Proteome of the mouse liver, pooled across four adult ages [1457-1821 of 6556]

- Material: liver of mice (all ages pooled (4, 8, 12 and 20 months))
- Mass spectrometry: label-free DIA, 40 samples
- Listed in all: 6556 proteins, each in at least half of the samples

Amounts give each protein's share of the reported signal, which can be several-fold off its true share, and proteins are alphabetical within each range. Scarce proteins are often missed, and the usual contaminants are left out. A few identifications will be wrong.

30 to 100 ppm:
- 2900026A02Rik RIKEN cDNA 2900026A02 gene
- Abcb11 Bile salt export pump
- Abcf1 ATP-binding cassette sub-family F member 1
- Abhd11 sn-1-specific diacylglycerol lipase ABHD11
- Abi1 Abl interactor 1
- Acaca Acetyl-CoA carboxylase 1
- Acacb Acetyl-CoA carboxylase 2
- Acad10 Acyl-CoA dehydrogenase family member 10
- Acad9 Complex I assembly factor ACAD9, mitochondrial
- Acot4 Peroxisomal succinyl-coenzyme A thioesterase
- Acp5 Tartrate-resistant acid phosphatase type 5
- Actn1 Alpha-actinin-1
- Actr3 Actin-related protein 3
- Acy1 Aminoacylase-1
- Akr1c12 Aldo-keto reductase a
- Ambp Protein AMBP
- Amfr E3 ubiquitin-protein ligase AMFR
- Anpep Aminopeptidase N
- Anxa7 Annexin A7
- Apoo MICOS complex subunit Mic26
- Apool MICOS complex subunit Mic27
- Arcn1 Coatomer subunit delta
- Arf6 ADP-ribosylation factor 6
- Arl8b ADP-ribosylation factor-like protein 8B
- Arsb Arylsulfatase B
- As3mt Arsenite methyltransferase
- Aspg 60 kDa lysophospholipase
- Atic Bifunctional purine biosynthesis protein ATIC
- Atp1b3 Sodium/potassium-transporting ATPase subunit beta-3
- Atp2a2 Sarcoplasmic/endoplasmic reticulum calcium ATPase 2
- Atxn2 Ataxin-2
- Bad Bcl2-associated agonist of cell death
- Bag6 Large proline-rich protein BAG6
- Baiap2 BAR/IMD domain-containing adapter protein 2
- Baiap2l1 BAR/IMD domain-containing adapter protein 2-like 1
- Bbox1 Gamma-butyrobetaine dioxygenase
- Bcas2 Pre-mRNA-splicing factor SPF27
- Bche Cholinesterase
- Bet1 BET1 homolog
- Bloc1s2 Biogenesis of lysosome-related organelles complex 1 subunit 2
- Bnip3l BCL2/adenovirus E1B 19 kDa protein-interacting protein 3-like
- Bola3 BolA-like protein 3
- Bsdc1 BSD domain-containing protein 1
- Capza2 F-actin-capping protein subunit alpha-2
- Cbx5 Chromobox protein homolog 5
- Ccar1 Cell division cycle and apoptosis regulator protein 1
- Ccdc9 Coiled-coil domain-containing protein 9
- Ccs Copper chaperone for superoxide dismutase
- Cd2ap CD2-associated protein
- Cd44 CD44 antigen
- Cdc37 Hsp90 co-chaperone Cdc37
- Cdc5l Cell division cycle 5-like protein
- Cdk2ap1 Cyclin-dependent kinase 2-associated protein 1
- Cenpv Centromere protein V
- Cept1 Choline/ethanolaminephosphotransferase 1
- Ces1c Carboxylesterase 1C
- Ces2g Carboxylic ester hydrolase
- Cfdp1 Craniofacial development protein 1
- Cfl2 Cofilin-2
- Chchd5 Coiled-coil-helix-coiled-coil-helix domain-containing protein 5
- Chmp2b Charged multivesicular body protein 2b
- Cisd3 CDGSH iron-sulfur domain-containing protein 3, mitochondrial
- Ckap4 Cytoskeleton-associated protein 4
- Clip1 CAP-Gly domain-containing linker protein 1
- Clmn Calmin
- Clns1a Methylosome subunit pICln
- Clpp ATP-dependent Clp protease proteolytic subunit, mitochondrial
- Clybl Citramalyl-CoA lyase, mitochondrial
- Cmc1 COX assembly mitochondrial protein homolog
- Cnn1 Calponin-1
- Cnot3 CCR4-NOT transcription complex subunit 3
- Coa7 Cytochrome c oxidase assembly factor 7
- Commd3 COMM domain-containing protein 3
- Commd8 COMM domain-containing protein 8
- Commd9 COMM domain-containing protein 9
- Copb1 Coatomer subunit beta
- Coq7 NADPH-dependent 3-demethoxyubiquinone 3-hydroxylase, mitochondrial
- Cotl1 Coactosin-like protein
- Cpne3 Copine-3
- Cpped1 Serine/threonine-protein phosphatase CPPED1
- Crip1 Cysteine-rich protein 1
- Cyp2b9 Cytochrome P450 2B9
- Czib CXXC motif containing zinc binding protein
- Ddb1 DNA damage-binding protein 1
- Ddx21 Nucleolar RNA helicase 2
- Denr Density-regulated protein
- Derl1 Derlin-1
- Des Desmin
- Dglucy D-glutamate cyclase, mitochondrial
- Dhcr24 Delta(24)-sterol reductase
- Diaph1 Protein diaphanous homolog 1
- Dnaja1 DnaJ homolog subfamily A member 1
- Dohh Deoxyhypusine hydroxylase
- Dpp3 Dipeptidyl peptidase 3
- Eif1ax Eukaryotic translation initiation factor 1A, X-chromosomal
- Eif2s2 Eukaryotic translation initiation factor 2 subunit 2
- Eif3b Eukaryotic translation initiation factor 3 subunit B
- Eif3e Eukaryotic translation initiation factor 3 subunit E
- Eif4e Eukaryotic translation initiation factor 4E
- Eif6 Eukaryotic translation initiation factor 6
- Elavl1 ELAV-like protein 1
- Emilin1 EMILIN-1
- Eml4 Echinoderm microtubule-associated protein-like 4
- Endog Endonuclease G, mitochondrial
- Enpep Glutamyl aminopeptidase
- Epb41l2 Band 4.1-like protein 2
- Eps15 Epidermal growth factor receptor substrate 15
- Eps8l2 Epidermal growth factor receptor kinase substrate 8-like protein 2
- Erap1 Endoplasmic reticulum aminopeptidase 1
- Errfi1 ERBB receptor feedback inhibitor 1
- Fabp4 Fatty acid-binding protein, adipocyte
- Fadd FAS-associated death domain protein
- Fahd1 Oxaloacetate tautomerase FAHD1, mitochondrial
- Fgb Fibrinogen beta chain
- Fggy FGGY carbohydrate kinase domain-containing protein
- Fkbp11 Peptidyl-prolyl cis-trans isomerase FKBP11
- Flnb Filamin-B
- Fn1 Fibronectin
- Galk1 Galactokinase
- Galnt3 Polypeptide N-acetylgalactosaminyltransferase 3
- Gar1 H/ACA ribonucleoprotein complex subunit 1
- Gatc Glutamyl-tRNA(Gln) amidotransferase subunit C, mitochondrial
- Gck Hexokinase-4
- Gdi1 Rab GDP dissociation inhibitor alpha
- Glrx3 Glutaredoxin-3
- Gltpd2 Glycolipid transfer protein domain-containing protein 2
- Gm56451 Predicted gene, 56451
- Gnpnat1 Glucosamine 6-phosphate N-acetyltransferase
- Gns N-acetylglucosamine-6-sulfatase
- Golga4 Golgin subfamily A member 4
- Golgb1 Golgi autoantigen, golgin subfamily b, macrogolgin 1
- Gpd1l Glycerol-3-phosphate dehydrogenase 1-like protein
- Gpld1 Phosphatidylinositol-glycan-specific phospholipase D
- Gpx4 Phospholipid hydroperoxide glutathione peroxidase GPX4
- Gripap1 GRIP1-associated protein 1
- Gtf2a1 Transcription initiation factor IIA subunit 1
- Gtf2i General transcription factor II-I
- Gykl1 Glycerol kinase
- Hao1 2-Hydroxyacid oxidase 1
- Hbs1l HBS1-like protein
- Hdgfl2 Hepatoma-derived growth factor-related protein 2
- Hexim1 Protein HEXIM1
- Hgs Hepatocyte growth factor-regulated tyrosine kinase substrate
- Hnrnpa1 Heterogeneous nuclear ribonucleoprotein A1
- Hnrnpdl Heterogeneous nuclear ribonucleoprotein D-like
- Hnrnpul1 Heterogeneous nuclear ribonucleoprotein U-like protein 1
- Hnrnpul2 Heterogeneous nuclear ribonucleoprotein U-like protein 2
- Hp1bp3 Heterochromatin protein 1-binding protein 3
- Hprt1 Hypoxanthine-guanine phosphoribosyltransferase
- Hpx Hemopexin
- Hsd17b11 Estradiol 17-beta-dehydrogenase 11
- Hsd17b6 17-beta-hydroxysteroid dehydrogenase type 6
- Hsd3b3 3 beta-hydroxysteroid dehydrogenase/Delta 5-->4-isomerase type 3
- Hykk Hydroxylysine kinase
- Iars2 Isoleucine--tRNA ligase, mitochondrial
- Idh3b Isocitrate dehydrogenase
- Igha Immunoglobulin heavy constant alpha
- Igkv17-121 Immunoglobulin kappa variable 17-127
- Ireb2 Iron-responsive element-binding protein 2
- Irf2bpl Probable E3 ubiquitin-protein ligase IRF2BPL
- Itga1 Integrin alpha-1
- Itga5 Integrin alpha-5
- Kars1 Lysine--tRNA ligase
- Khdrbs3 KH domain-containing, RNA-binding, signal transduction-associated protein 3
- Kpnb1 Importin subunit beta-1
- Lactb Serine beta-lactamase-like protein LACTB, mitochondrial
- Larp4b La-related protein 4B
- Lbr Delta(14)-sterol reductase LBR
- Lmnb1 Lamin-B1
- Lmnb2 Lamin-B2
- Lpcat3 Lysophospholipid acyltransferase 5
- Lrpprc Leucine-rich PPR motif-containing protein, mitochondrial
- Lsm7 U6 snRNA-associated Sm-like protein LSm7
- Lta4h Leukotriene A-4 hydrolase
- Lzic Protein LZIC
- Macrod1 ADP-ribose glycohydrolase MACROD1
- Mal2 Protein MAL2
- Map7 Ensconsin
- Matr3 Matrin-3
- Mbd2 Methyl-CpG-binding domain protein 2
- Mbnl1 Muscleblind-like protein 1
- Mcee Methylmalonyl-CoA epimerase, mitochondrial
- Mcrip1 Mapk-regulated corepressor-interacting protein 1
- Micos13 MICOS complex subunit MIC13
- Mocs2 Molybdopterin synthase sulfur carrier subunit
- Mogs Mannosyl-oligosaccharide glucosidase
- Mpdu1 Mannose-P-dolichol utilization defect 1 protein
- Mrpl34 Large ribosomal subunit protein bL34m
- Mrpl54 Large ribosomal subunit protein mL54
- Mrpl58 Large ribosomal subunit protein mL62
- Mrps6 Small ribosomal subunit protein bS6m
- Msr1 Macrophage scavenger receptor types I and II
- Mt1 Metallothionein-1
- Mtnd1 NADH-ubiquinone oxidoreductase chain 1
- Myh11 Myosin-11
- Myh8 Myosin-8
- Myoz3 Myozenin-3
- Naaa N-acylethanolamine-hydrolyzing acid amidase
- Nadk2 NAD kinase 2, mitochondrial
- Naga Alpha-N-acetylgalactosaminidase
- Nampt Nicotinamide phosphoribosyltransferase
- Napa Alpha-soluble NSF attachment protein
- Naxe NAD(P)H-hydrate epimerase
- Ndufa1 NADH dehydrogenase [ubiquinone] 1 alpha subcomplex subunit 1
- Ndufa3 NADH dehydrogenase [ubiquinone] 1 alpha subcomplex subunit 3
- Ndufb4 NADH dehydrogenase [ubiquinone] 1 beta subcomplex subunit 4
- Nfia Nuclear factor 1 A-type
- Nfs1 Cysteine desulfurase
- Nipsnap3b Protein NipSnap homolog 3B
- Nmt1 Glycylpeptide N-tetradecanoyltransferase 1
- Nqo1 NAD(P)H dehydrogenase [quinone] 1
- Nr3c1 Glucocorticoid receptor
- Nudc Nuclear migration protein nudC
- Nufip2 FMR1-interacting protein NUFIP2
- Numa1 Nuclear mitotic apparatus protein 1
- Nup58 Nucleoporin p58/p45
- Ostf1 Osteoclast-stimulating factor 1
- Oxsr1 Serine/threonine-protein kinase OSR1
- Pabpc4 Polyadenylate-binding protein
- Pafah1b2 Platelet-activating factor acetylhydrolase IB subunit alpha2
- Paics Bifunctional phosphoribosylaminoimidazole carboxylase/phosphoribosylaminoimidazole succinocarboxamide synthetase
- Pakap Paralemmin A kinase anchor protein
- Palld Palladin
- Pcyox1 Prenylcysteine oxidase 1
- Pdcd6 Programmed cell death protein 6
- Pdxk Pyridoxal kinase
- Pex3 Peroxisomal biogenesis factor 3
- Pfdn1 Prefoldin subunit 1
- Pfdn4 Prefoldin subunit 4
- Phactr4 Phosphatase and actin regulator 4
- Pin1 Peptidyl-prolyl cis-trans isomerase NIMA-interacting 1
- Pkm Pyruvate kinase PKM
- Podxl Podocalyxin
- Ppif Peptidyl-prolyl cis-trans isomerase F, mitochondrial
- Ppp1ca Serine/threonine-protein phosphatase PP1-alpha catalytic subunit
- Ppp1r10 Serine/threonine-protein phosphatase 1 regulatory subunit 10
- Ppp1r11 E3 ubiquitin-protein ligase PPP1R11
- Ppp1r14a Protein phosphatase 1 regulatory subunit 14A
- Ppp3r1 Calcineurin subunit B type 1
- Ppp6r3 Serine/threonine-protein phosphatase 6 regulatory subunit 3
- Prelp Prolargin
- Prep Prolyl endopeptidase
- Prodh2 Hydroxyproline dehydrogenase
- Psmb5 Proteasome subunit beta type-5
- Psmc5 26S proteasome regulatory subunit 8
- Psmc6 26S proteasome regulatory subunit 10B
- Psmd11 26S proteasome non-ATPase regulatory subunit 11
- Psmd12 26S proteasome non-ATPase regulatory subunit 12
- Psmd3 26S proteasome non-ATPase regulatory subunit 3
- Psmd6 26S proteasome non-ATPase regulatory subunit 6
- Psmd7 26S proteasome non-ATPase regulatory subunit 7
- Pycr3 Pyrroline-5-carboxylate reductase 3
- Q8WUR0 Protein C19orf12 homolog
- Q9CRC3 UPF0235 protein C15orf40 homolog
- Qki KH domain-containing RNA-binding protein QKI
- Rab18 Ras-related protein Rab-18
- Raph1 Ras association (RalGDS/AF-6) and pleckstrin homology domains 1
- Rars1 Arginine--tRNA ligase, cytoplasmic
- Rbbp7 Histone-binding protein RBBP7
- Rbbp9 Serine hydrolase RBBP9
- Rbm14 RNA-binding protein 14
- Rbm17 Splicing factor 45
- Rbm39 RNA-binding protein 39
- Rbm8a RNA-binding protein 8A
- Rbmxl1 RNA binding motif protein, X-linked-like-1
- Rbp4 Retinol-binding protein 4
- Rcn3 Reticulocalbin-3
- Reps2 RalBP1-associated Eps domain-containing protein 2
- Rer1 Protein RER1
- Rmdn1 Regulator of microtubule dynamics protein 1
- Rnf181 E3 ubiquitin-protein ligase RNF181
- Rnps1 RNA-binding protein with serine-rich domain 1
- Rtcb RNA-splicing ligase RtcB homolog
- RTRAF RNA transcription, translation and transport factor protein
- S100a10 Protein S100-A10
- Safb Scaffold attachment factor B1
- Sart1 U4/U6.U5 tri-snRNP-associated protein 1
- Scarb1 Scavenger receptor class B member 1
- Scly Selenocysteine lyase
- Sdf4 45 kDa calcium-binding protein
- Sec11a Signal peptidase complex catalytic subunit SEC11A
- Sec13 Protein SEC13 homolog
- Sec16b Protein transport protein Sec16B
- Sec22b Vesicle-trafficking protein SEC22b
- Sec62 Translocation protein SEC62
- Selenoo Protein adenylyltransferase SelO, mitochondrial
- Selenos Selenoprotein S
- Septin7 Septin-7
- Serf2 Small EDRK-rich factor 2
- Sf3b5 Splicing factor 3B subunit 5
- Sfxn2 Sideroflexin-2
- Sgpp1 Sphingosine-1-phosphate phosphatase 1
- Sgta Small glutamine-rich tetratricopeptide repeat-containing protein alpha
- Shfl Shiftless antiviral inhibitor of ribosomal frameshifting protein homolog
- Shpk Sedoheptulokinase
- Slc10a1 Hepatic sodium/bile acid cotransporter
- Slc35a3 UDP-N-acetylglucosamine transporter
- Slc6a12 Sodium- and chloride-dependent betaine transporter
- Slco1a1 Solute carrier organic anion transporter family member 1A1
- Snapin SNARE-associated protein Snapin
- Snrpd3 Small nuclear ribonucleoprotein Sm D3
- Snrpg Small nuclear ribonucleoprotein G
- Sntb1 Beta-1-syntrophin
- Snx1 Sorting nexin-1
- Snx5 Sorting nexin-5
- Snx9 Sorting nexin-9
- Soat2 Sterol O-acyltransferase 2
- Son Protein SON
- Sorbs1 Sorbin and SH3 domain-containing protein 1
- Sp100 Nuclear autoantigen Sp-100
- Spcs2 Signal peptidase complex subunit 2
- Sptbn1 Spectrin beta chain, non-erythrocytic 1
- Srp72 Signal recognition particle subunit SRP72
- Srpra Signal recognition particle receptor subunit alpha
- Srrm1 Serine/arginine repetitive matrix protein 1
- Srsf4 Serine/arginine-rich splicing factor 4
- Ssbp1 Single-stranded DNA-binding protein, mitochondrial
- Ssr3 Translocon-associated protein subunit gamma
- Stam Signal transducing adapter molecule 1
- Stt3b Dolichyl-diphosphooligosaccharide--protein glycosyltransferase subunit STT3B
- Stx4 Syntaxin-4
- Stx8 Syntaxin-8
- Svil Supervillin
- Syngr1 Synaptogyrin-1
- Tacc1 Transforming acidic coiled-coil-containing protein 1
- Tardbp TAR DNA-binding protein 43
- Tcof1 Treacle protein
- Tgoln1 Trans-Golgi network integral membrane protein 1
- Thnsl2 Threonine synthase-like 2
- Tjp2 Tight junction protein 2
- Tmed10 Transmembrane emp24 domain-containing protein 10
- Tmed4 Transmembrane emp24 domain-containing protein 4
- Tns2 Tensin-2
- Tom1 Target of Myb1 membrane trafficking protein
- Tomm22 Mitochondrial import receptor subunit TOM22 homolog
- Tomm70 Mitochondrial import receptor subunit TOM70
- Tpmt Thiopurine S-methyltransferase
- Tra2b Transformer-2 protein homolog beta
- Tram1 Translocating chain-associated membrane protein 1
- Tsc22d1 TSC22 domain family protein 1
- Tsc22d4 TSC22 domain family protein 4
- Tspo Translocator protein
- Ttc39c Tetratricopeptide repeat protein 39C
- Ttll7 Tubulin polyglutamylase TTLL7
- Txlna Alpha-taxilin
- Txnrd2 Thioredoxin reductase 2, mitochondrial
- Ubqln4 Ubiquilin-4
- Uchl3 Ubiquitin carboxyl-terminal hydrolase isozyme L3
- Ufd1 Ubiquitin recognition factor in ER-associated degradation protein 1
- Upb1 Beta-ureidopropionase
- Urod Uroporphyrinogen decarboxylase
- Vamp5 Vesicle-associated membrane protein 5
- Vars1 Valine--tRNA ligase
- Vat1 Synaptic vesicle membrane protein VAT-1 homolog
- Vcpip1 Deubiquitinating protein VCPIP1
- Vps25 Vacuolar protein-sorting-associated protein 25
- Vps35 Vacuolar protein sorting-associated protein 35
- Vps4b Vacuolar protein sorting-associated protein 4B
- Vti1a Vesicle transport through interaction with t-SNAREs homolog 1A
- Washc2 WASH complex subunit 2
- Yars1 Tyrosine--tRNA ligase, cytoplasmic
- Zc3hav1 Zinc finger CCCH-type antiviral protein 1
- Zfand6 AN1-type zinc finger protein 6
- Zpr1 Zinc finger protein ZPR1
- Zranb2 Zinc finger Ran-binding domain-containing protein 2